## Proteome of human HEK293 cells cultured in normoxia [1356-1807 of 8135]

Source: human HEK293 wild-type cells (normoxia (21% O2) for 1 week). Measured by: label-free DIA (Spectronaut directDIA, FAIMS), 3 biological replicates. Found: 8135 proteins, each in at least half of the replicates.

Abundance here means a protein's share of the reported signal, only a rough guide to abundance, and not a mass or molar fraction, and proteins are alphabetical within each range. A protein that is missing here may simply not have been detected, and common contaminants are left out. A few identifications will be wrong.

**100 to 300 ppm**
symbol,protein
AAAS,Aladin
ABHD10,"Palmitoyl-protein thioesterase ABHD10, mitochondrial"
ACADSB,"Short/branched chain specific acyl-CoA dehydrogenase, mitochondrial"
ACOT13,Acyl-coenzyme A thioesterase 13
ACOX1,Peroxisomal acyl-coenzyme A oxidase 1
ACP1,Low molecular weight phosphotyrosine protein phosphatase
ACTBL2,Beta-actin-like protein 2
APOO,MICOS complex subunit MIC26
ARL1,ADP-ribosylation factor-like protein 1
ARPC5,Actin-related protein 2/3 complex subunit 5
ATP6V0A1,V-type proton ATPase 116 kDa subunit a 1
ATP6V1E1,V-type proton ATPase subunit E 1
BAG2,BAG family molecular chaperone regulator 2
BLMH,Bleomycin hydrolase
BLVRB,Flavin reductase (NADPH)
BOLA2,BolA-like protein 2
CARHSP1,Calcium-regulated heat-stable protein 1
CD81,CD81 antigen
CDK11B,Cyclin-dependent kinase 11B
CDKN2A,Cyclin-dependent kinase inhibitor 2A
CKAP5,Cytoskeleton-associated protein 5
CLPB,Mitochondrial disaggregase
CLTB,Clathrin light chain B
COA3,"Cytochrome c oxidase assembly factor 3 homolog, mitochondrial"
CPNE3,Copine-3
CPSF1,Cleavage and polyadenylation specificity factor subunit 1
CPSF3,Cleavage and polyadenylation specificity factor subunit 3
CSNK2A2,Casein kinase II subunit alpha'
CSRP2,Cysteine and glycine-rich protein 2
CSTF1,Cleavage stimulation factor subunit 1
CYB5B,Cytochrome b5 type B
DDX52,Probable ATP-dependent RNA helicase DDX52
DNMT1,DNA (cytosine-5)-methyltransferase 1
DYNC1I2,Cytoplasmic dynein 1 intermediate chain 2
ENPP4,Bis(5'-adenosyl)-triphosphatase ENPP4
ESYT2,Extended synaptotagmin-2
EXOSC9,Exosome complex component RRP45
G6PC3,Glucose-6-phosphatase 3
GARS1,Glycine--tRNA ligase
GCSH,"Glycine cleavage system H protein, mitochondrial"
GFM1,"Elongation factor G, mitochondrial"
GPX1,Glutathione peroxidase 1
HINT2,Adenosine 5'-monophosphoramidase HINT2
HLA-A,"HLA class I histocompatibility antigen, A alpha chain"
IDH1,Isocitrate dehydrogenase [NADP] cytoplasmic
KPNA3,Importin subunit alpha-4
KRAS,GTPase KRas
LAP3,Cytosol aminopeptidase
LMF2,Lipase maturation factor 2
LRRC47,Leucine-rich repeat-containing protein 47
LSM7,U6 snRNA-associated Sm-like protein LSm7
MBOAT7,Membrane-bound acylglycerophosphatidylinositol O-acyltransferase MBOAT7
ME1,NADP-dependent malic enzyme
METAP1,Methionine aminopeptidase 1
MFGE8,Lactadherin
MINPP1,Multiple inositol polyphosphate phosphatase 1
MOV10,Helicase MOV-10
MOXD1,DBH-like monooxygenase protein 1
MRPL11,Large ribosomal subunit protein uL11m
MRPL2,Large ribosomal subunit protein uL2m
MRPL21,Large ribosomal subunit protein bL21m
MRPL23,Large ribosomal subunit protein uL23m
MRPL38,Large ribosomal subunit protein mL38
MRPL41,Large ribosomal subunit protein mL41
MRPL50,Large ribosomal subunit protein mL50
MRPL58,Large ribosomal subunit protein mL62
MRPS7,Small ribosomal subunit protein uS7m
MYO6,Unconventional myosin-VI
NAA15,"N-alpha-acetyltransferase 15, NatA auxiliary subunit"
NCOA5,Nuclear receptor coactivator 5
NECTIN2,Nectin-2
NIN,Ninein
NIPSNAP3A,Protein NipSnap homolog 3A
NOP10,H/ACA ribonucleoprotein complex subunit 3
NPLOC4,Nuclear protein localization protein 4 homolog
NTPCR,Cancer-related nucleoside-triphosphatase
NUP133,Nuclear pore complex protein Nup133
NUP85,Nuclear pore complex protein Nup85
NUP98,Nuclear pore complex protein Nup98-Nup96
OPA1,"Dynamin-like GTPase OPA1, mitochondrial"
OXCT1,"Succinyl-CoA:3-ketoacid coenzyme A transferase 1, mitochondrial"
P4HA1,Prolyl 4-hydroxylase subunit alpha-1
PGM1,Phosphoglucomutase-1
PGP,Glycerol-3-phosphate phosphatase
PIN1,Peptidyl-prolyl cis-trans isomerase NIMA-interacting 1
PLBD2,Putative phospholipase B-like 2
PLOD1,"Procollagen-lysine,2-oxoglutarate 5-dioxygenase 1"
PLOD3,Multifunctional procollagen lysine hydroxylase and glycosyltransferase LH3
PM20D2,Xaa-Arg dipeptidase
POLR2A,DNA-directed RNA polymerase II subunit RPB1
POLR2B,DNA-directed RNA polymerase II subunit RPB2
PRC1,Protein regulator of cytokinesis 1
PRPF4,U4/U6 small nuclear ribonucleoprotein Prp4
PSMD4,26S proteasome non-ATPase regulatory subunit 4
PTCD3,Small ribosomal subunit protein mS39
PTGFRN,Prostaglandin F2 receptor negative regulator
RAB2A,Ras-related protein Rab-2A
RDH11,Retinol dehydrogenase 11
RPA2,Replication protein A 32 kDa subunit
SART1,U4/U6.U5 tri-snRNP-associated protein 1
SCRIB,Protein scribble homolog
SEC23A,Protein transport protein Sec23A
SEPTIN11,Septin-11
SEPTIN2,Septin-2
SH3BGRL3,SH3 domain-binding glutamic acid-rich-like protein 3
SMARCE1,SWI/SNF-related matrix-associated actin-dependent regulator of chromatin subfamily E member 1
SMCHD1,Structural maintenance of chromosomes flexible hinge domain-containing protein 1
SMNDC1,Survival of motor neuron-related-splicing factor 30
STAU1,Double-stranded RNA-binding protein Staufen homolog 1
STRAP,Serine-threonine kinase receptor-associated protein
STT3B,Dolichyl-diphosphooligosaccharide--protein glycosyltransferase subunit STT3B
TFG,Protein TFG
TXNDC17,Thioredoxin domain-containing protein 17
TXNL1,Thioredoxin-like protein 1
UBE2D3/UBE2D2,Ubiquitin-conjugating enzyme E2 D3
UBL5,Ubiquitin-like protein 5
UFD1,Ubiquitin recognition factor in ER-associated degradation protein 1
UTP15,U3 small nucleolar RNA-associated protein 15 homolog
UTP18,U3 small nucleolar RNA-associated protein 18 homolog
VAPB,Vesicle-associated membrane protein-associated protein B/C
VPS29,Vacuolar protein sorting-associated protein 29
WDR36,WD repeat-containing protein 36
WDR62,WD repeat-containing protein 62
XRCC1,DNA repair protein XRCC1
ZNF512,Zinc finger protein 512

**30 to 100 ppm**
gene,name
AASS,"Alpha-aminoadipic semialdehyde synthase, mitochondrial"
ABCE1,ATP-binding cassette sub-family E member 1
ACAD9,"Complex I assembly factor ACAD9, mitochondrial"
ACBD3,Golgi resident protein GCP60
ACTR3B,Actin-related protein 3B
ADD3,Gamma-adducin
AFDN,Afadin
AIP,AH receptor-interacting protein
AK1,Adenylate kinase isoenzyme 1
ANK2,Ankyrin-2
ANKHD1,Ankyrin repeat and KH domain-containing protein 1
ANP32E,Acidic leucine-rich nuclear phosphoprotein 32 family member E
ANXA3,Annexin A3
AP1M1,AP-1 complex subunit mu-1
AP2S1,AP-2 complex subunit sigma
AP3B1,AP-3 complex subunit beta-1
APEH,Acylamino-acid-releasing enzyme
ARF6,ADP-ribosylation factor 6
ARL3,ADP-ribosylation factor-like protein 3
ASPH,Aspartyl/asparaginyl beta-hydroxylase
ATP1B1,Sodium/potassium-transporting ATPase subunit beta-1
ATP6AP1,V-type proton ATPase subunit S1
ATP6AP2,Renin receptor
ATP6V1G1,V-type proton ATPase subunit G 1
ATXN10,Ataxin-10
ATXN2L,Ataxin-2-like protein
BCCIP,BRCA2 and CDKN1A-interacting protein
BPNT2,"Golgi-resident adenosine 3',5'-bisphosphate 3'-phosphatase"
BUD31,Protein BUD31 homolog
CAST,Calpastatin
CD151,CD151 antigen
CD46,Membrane cofactor protein
CD99,CD99 antigen
CDC73,Parafibromin
CDH2,Cadherin-2
CELF1,CUGBP Elav-like family member 1
CFL2,Cofilin-2
CHAF1B,Chromatin assembly factor 1 subunit B
CHAMP1,Chromosome alignment-maintaining phosphoprotein 1
CHMP2A,Charged multivesicular body protein 2a
CHMP4B,Charged multivesicular body protein 4b
CLINT1,Clathrin interactor 1
CLPP,"ATP-dependent Clp protease proteolytic subunit, mitochondrial"
CLPTM1,Putative lipid scramblase CLPTM1
CMAS,N-acylneuraminate cytidylyltransferase
CNOT1,CCR4-NOT transcription complex subunit 1
COPG1,Coatomer subunit gamma-1
CPSF2,Cleavage and polyadenylation specificity factor subunit 2
CPT2,"Carnitine O-palmitoyltransferase 2, mitochondrial"
CREG1,Protein CREG1
CRKL,Crk-like protein
CSNK1A1,Casein kinase I isoform alpha
CSTF3,Cleavage stimulation factor subunit 3
CTNNB1,Catenin beta-1
CTNND1,Catenin delta-1
CTR9,RNA polymerase-associated protein CTR9 homolog
CUL2,Cullin-2
CYB5A,Cytochrome b5
DBI,Acyl-CoA-binding protein
DCAKD,Dephospho-CoA kinase domain-containing protein
DCTN1,Dynactin subunit 1
DDX19A,ATP-dependent RNA helicase DDX19A
DDX41,Probable ATP-dependent RNA helicase DDX41
DHCR24,Delta(24)-sterol reductase
DHCR7,7-dehydrocholesterol reductase
DHRS7B,Dehydrogenase/reductase SDR family member 7B
DIABLO,Diablo IAP-binding mitochondrial protein
DNAJA3,"DnaJ homolog subfamily A member 3, mitochondrial"
DNAJC10,DnaJ homolog subfamily C member 10
DNAJC3,DnaJ homolog subfamily C member 3
DNASE2,Deoxyribonuclease-2-alpha
DYNC1LI2,Cytoplasmic dynein 1 light intermediate chain 2
DYNLL2,"Dynein light chain 2, cytoplasmic"
EDC4,Enhancer of mRNA-decapping protein 4
EHD4,EH domain-containing protein 4
EIF1,Eukaryotic translation initiation factor 1
EIF3J,Eukaryotic translation initiation factor 3 subunit J
EIF4E,Eukaryotic translation initiation factor 4E
ELAC2,Zinc phosphodiesterase ELAC protein 2
EMC3,ER membrane protein complex subunit 3
EMG1,Ribosomal RNA small subunit methyltransferase NEP1
EML4,Echinoderm microtubule-associated protein-like 4
ENO2,Gamma-enolase
EXOSC10,Exosome complex component 10
EXOSC2,Exosome complex component RRP4
EXOSC8,Exosome complex component RRP43
FAM50A,Protein FAM50A
FAM98B,Protein FAM98B
FMR1,Fragile X messenger ribonucleoprotein 1
FUCA2,Plasma alpha-L-fucosidase
FXR1,RNA-binding protein FXR1
GABARAPL2,Gamma-aminobutyric acid receptor-associated protein-like 2
GALK1,Galactokinase
GFPT1,Glutamine--fructose-6-phosphate aminotransferase [isomerizing] 1
GGCT,Gamma-glutamylcyclotransferase
GHITM,Growth hormone-inducible transmembrane protein
GNA13,Guanine nucleotide-binding protein subunit alpha-13
GNL2,Nucleolar GTP-binding protein 2
GOLGB1,Golgin subfamily B member 1
GRB2,Growth factor receptor-bound protein 2
GSN,Gelsolin
GSTK1,Glutathione S-transferase kappa 1
GSTM3,Glutathione S-transferase Mu 3
GTF3C1,General transcription factor 3C polypeptide 1
HAGH,"Hydroxyacylglutathione hydrolase, mitochondrial"
HCCS,Holocytochrome c-type synthase
HDDC2,5'-deoxynucleotidase HDDC2
HDHD5,Haloacid dehalogenase-like hydrolase domain-containing 5
HIBADH,"3-hydroxyisobutyrate dehydrogenase, mitochondrial"
HMGA2,High mobility group protein HMGI-C
HMGB1,High mobility group protein B1
HMOX2,Heme oxygenase 2
HSPA13,Heat shock 70 kDa protein 13
IDI1,Isopentenyl-diphosphate Delta-isomerase 1
ILVBL,2-hydroxyacyl-CoA lyase 2
IMP4,U3 small nucleolar ribonucleoprotein protein IMP4
IPO4,Importin-4
IRGQ,Immunity-related GTPase family Q protein
ISOC1,Isochorismatase domain-containing protein 1
ITGAV,Integrin alpha-V
IVD,"Isovaleryl-CoA dehydrogenase, mitochondrial"
IWS1,Protein IWS1 homolog
KYAT3,Kynurenine--oxoglutarate transaminase 3
LAMC1,Laminin subunit gamma-1
LAMTOR3,Ragulator complex protein LAMTOR3
LANCL1,Glutathione S-transferase LANCL1
LARP1,La-related protein 1
LAS1L,Ribosomal biogenesis protein LAS1L
LASP1,LIM and SH3 domain protein 1
LEMD2,LEM domain-containing protein 2
LEMD3,Inner nuclear membrane protein Man1
LLGL1,Lethal(2) giant larvae protein homolog 1
LNPK,Endoplasmic reticulum junction formation protein lunapark
LRRC40,Leucine-rich repeat-containing protein 40
LSR,Lipolysis-stimulated lipoprotein receptor
LYRM7,Complex III assembly factor LYRM7
M6PR,Cation-dependent mannose-6-phosphate receptor
MAD2L1,Mitotic spindle assembly checkpoint protein MAD2A
MAGT1,Dolichyl-diphosphooligosaccharide--protein glycosyltransferase subunit MAGT1
MAP1B,Microtubule-associated protein 1B
MAP2K2,Dual specificity mitogen-activated protein kinase kinase 2
MAP4,Microtubule-associated protein 4
MARCKSL1,MARCKS-related protein
MAT2B,Methionine adenosyltransferase 2 subunit beta
MCCC2,"Methylcrotonoyl-CoA carboxylase beta chain, mitochondrial"
MCTS1,Malignant T-cell-amplified sequence 1
MDN1,Midasin
MMAB,Corrinoid adenosyltransferase MMAB
MMTAG2,Multiple myeloma tumor-associated protein 2
MOB1B,MOB kinase activator 1B
MPST,3-mercaptopyruvate sulfurtransferase
MPZL1,Myelin protein zero-like protein 1
MRPL10,Large ribosomal subunit protein uL10m
MRPL13,Large ribosomal subunit protein uL13m
MRPL18,Large ribosomal subunit protein uL18m
MRPL24,Large ribosomal subunit protein uL24m
MRPL34,Large ribosomal subunit protein bL34m
MRPL43,Large ribosomal subunit protein mL43
MRPL53,Large ribosomal subunit protein mL53
MRPL54,Large ribosomal subunit protein mL54
MRPL9,Large ribosomal subunit protein bL9m
MRPS15,Small ribosomal subunit protein uS15m
MRPS16,Small ribosomal subunit protein bS16m
MRPS26,Small ribosomal subunit protein mS26
MRPS31,Small ribosomal subunit protein mS31
MRPS5,Small ribosomal subunit protein uS5m
MRPS6,Small ribosomal subunit protein bS6m
MTA1,Metastasis-associated protein MTA1
MTX1,Metaxin-1
MTX2,Metaxin-2
NANS,N-acetylneuraminate-9-phosphate synthase
NCKAP1,Nck-associated protein 1
NDUFA3,NADH dehydrogenase [ubiquinone] 1 alpha subcomplex subunit 3
NDUFAF2,NADH dehydrogenase [ubiquinone] 1 alpha subcomplex assembly factor 2
NDUFAF4,NADH dehydrogenase [ubiquinone] 1 alpha subcomplex assembly factor 4
NDUFB1,NADH dehydrogenase [ubiquinone] 1 beta subcomplex subunit 1
NDUFC2,NADH dehydrogenase [ubiquinone] 1 subunit C2
NEFL,Neurofilament light polypeptide
NGDN,Neuroguidin
NHSL3,NHS-like protein 3
NKRF,NF-kappa-B-repressing factor
NLE1,Notchless protein homolog 1
NME3,Nucleoside diphosphate kinase 3
NOL7,U3 small nucleolar RNA-associated protein NOL7
NOP16,Nucleolar protein 16
NPC1,NPC intracellular cholesterol transporter 1
NPM3,Nucleoplasmin-3
NPTN,Neuroplastin
NT5DC2,5'-nucleotidase domain-containing protein 2
NUP214,Nuclear pore complex protein Nup214
NUP54,Nucleoporin p54
OCIAD2,OCIA domain-containing protein 2
OCLN,Occludin
OSBPL9,Oxysterol-binding protein-related protein 9
PAFAH1B1,Platelet-activating factor acetylhydrolase IB subunit beta
PBDC1,Protein PBDC1
PBRM1,Protein polybromo-1
PCSK6,Proprotein convertase subtilisin/kexin type 6
PDCD10,Programmed cell death protein 10
PDHX,"Pyruvate dehydrogenase protein X component, mitochondrial"
PDS5A,Sister chromatid cohesion protein PDS5 homolog A
PFDN1,Prefoldin subunit 1
PFN2,Profilin-2
PGM2,Phosphopentomutase
PITPNB,Phosphatidylinositol transfer protein beta isoform
PLOD2,"Procollagen-lysine,2-oxoglutarate 5-dioxygenase 2"
PNO1,RNA-binding protein PNO1
POFUT1,GDP-fucose protein O-fucosyltransferase 1
POLR1E,DNA-directed RNA polymerase I subunit RPA49
POLR2C,DNA-directed RNA polymerase II subunit RPB3
POLR2E,"DNA-directed RNA polymerases I, II, and III subunit RPABC1"
POLR2H,"DNA-directed RNA polymerases I, II, and III subunit RPABC3"
PPAT,Amidophosphoribosyltransferase
PPIG,Peptidyl-prolyl cis-trans isomerase G
PPM1G,Protein phosphatase 1G
PPP1R12A,Protein phosphatase 1 regulatory subunit 12A
PPP2R2A,Serine/threonine-protein phosphatase 2A 55 kDa regulatory subunit B alpha isoform
PPP2R5D,Serine/threonine-protein phosphatase 2A 56 kDa regulatory subunit delta isoform
PPP5C,Serine/threonine-protein phosphatase 5
PPT1,Palmitoyl-protein thioesterase 1
PQBP1,Polyglutamine-binding protein 1
PREP,Prolyl endopeptidase
PRKAR2A,cAMP-dependent protein kinase type II-alpha regulatory subunit
PRPS1,Ribose-phosphate pyrophosphokinase 1
PSME2,Proteasome activator complex subunit 2
PSMF1,Proteasome inhibitor PI31 subunit
PTGES2,Prostaglandin E synthase 2
PUM3,Pumilio homolog 3
PWP1,Periodic tryptophan protein 1 homolog
PYGM,"Glycogen phosphorylase, muscle form"
RAB1A,Ras-related protein Rab-1A
RAB23,Ras-related protein Rab-23
RAB34,Ras-related protein Rab-34
RAB5B,Ras-related protein Rab-5B
RAD21,Double-strand-break repair protein rad21 homolog
RBM10,RNA-binding protein 10
RBM12,RNA-binding protein 12
RBM12B,RNA-binding protein 12B
RBM15,RNA-binding protein 15
RBM4,RNA-binding protein 4
RCL1,RNA 3'-terminal phosphate cyclase-like protein
RFC2,Replication factor C subunit 2
RFC5,Replication factor C subunit 5
RHEB,GTP-binding protein Rheb
RIF1,Telomere-associated protein RIF1
RO60,RNA-binding protein RO60
RPA3,Replication protein A 14 kDa subunit
RPL7L1,Ribosomal protein uL30-like
RPS26,Small ribosomal subunit protein eS26
RPS6KA3,Ribosomal protein S6 kinase alpha-3
RRM2,Ribonucleoside-diphosphate reductase subunit M2
RTN3,Reticulon-3
S100A10,Protein S100-A10
SAP30BP,SAP30-binding protein
SBDS,Ribosome maturation protein SBDS
SCD,Stearoyl-CoA desaturase
SCFD1,Sec1 family domain-containing protein 1
SCML2,Sex comb on midleg-like protein 2
SCRN1,Secernin-1
SEC24C,Protein transport protein Sec24C
SEC31A,Protein transport protein Sec31A
SEC62,Translocation protein SEC62
SEC63,Translocation protein SEC63 homolog
SEH1L,Nucleoporin SEH1
SEPHS1,"Selenide, water dikinase 1"
SERPINB8,Serpin B8
SGTA,Small glutamine-rich tetratricopeptide repeat-containing protein alpha
SKIC8,Superkiller complex protein 8
SLC16A1,Monocarboxylate transporter 1
SLC27A4,Long-chain fatty acid transport protein 4
SMARCA1,SWI/SNF-related matrix-associated actin-dependent regulator of chromatin subfamily A member 1
SMC2,Structural maintenance of chromosomes protein 2
SMC4,Structural maintenance of chromosomes protein 4
SMPD4,Sphingomyelin phosphodiesterase 4
SNAP23,Synaptosomal-associated protein 23
SNX9,Sorting nexin-9
SORT1,Sortilin
SPAG9,C-Jun-amino-terminal kinase-interacting protein 4
SPEN,Msx2-interacting protein
SRP54,Signal recognition particle subunit SRP54
SRP72,Signal recognition particle subunit SRP72
SRPK1,SRSF protein kinase 1
SRSF10,Serine/arginine-rich splicing factor 10
SRSF5,Serine/arginine-rich splicing factor 5
STAT1,Signal transducer and activator of transcription 1-alpha/beta
STRBP,Spermatid perinuclear RNA-binding protein
STX7,Syntaxin-7
STXBP2,Syntaxin-binding protein 2
SUMF2,Inactive C-alpha-formylglycine-generating enzyme 2
SURF6,Surfeit locus protein 6
SYAP1,Synapse-associated protein 1
TACO1,Translational activator of cytochrome c oxidase 1
TBL2,Transducin beta-like protein 2
TBRG4,FAST kinase domain-containing protein 4
TEX10,Testis-expressed protein 10
THOC5,THO complex subunit 5
THOC7,THO complex subunit 7
TIMM23,Mitochondrial import inner membrane translocase subunit Tim23
TIMM8B,Mitochondrial import inner membrane translocase subunit Tim8 B
TJP1,Tight junction protein 1
TMEM126A,Transmembrane protein 126A
TMEM256,Transmembrane protein 256
TMEM97,Sigma intracellular receptor 2
TOMM34,Mitochondrial import receptor subunit TOM34
TOMM5,Mitochondrial import receptor subunit TOM5 homolog
TOR1AIP2,Torsin-1A-interacting protein 2
TPP2,Tripeptidyl-peptidase 2
TRA2B,Transformer-2 protein homolog beta
TRMT10C,tRNA methyltransferase 10 homolog C
TUBG1,Tubulin gamma-1 chain
TWF1,Twinfilin-1
TXN2,"Thioredoxin, mitochondrial"
TXNL4A,Thioredoxin-like protein 4A
TYMS,Thymidylate synthase
UQCR10,Cytochrome b-c1 complex subunit 9
UTP14A,U3 small nucleolar RNA-associated protein 14 homolog A
UTP20,Small subunit processome component 20 homolog
VAMP7,Vesicle-associated membrane protein 7
VAMP8,Vesicle-associated membrane protein 8
WARS1,"Tryptophan--tRNA ligase, cytoplasmic"
WBP2,WW domain-binding protein 2
WDR12,Ribosome biogenesis protein WDR12
WDR77,Methylosome protein WDR77
XAB2,Pre-mRNA-splicing factor SYF1
YLPM1,YLP motif-containing protein 1
ZC3H11A,Zinc finger CCCH domain-containing protein 11A
ZC3HAV1,Zinc finger CCCH-type antiviral protein 1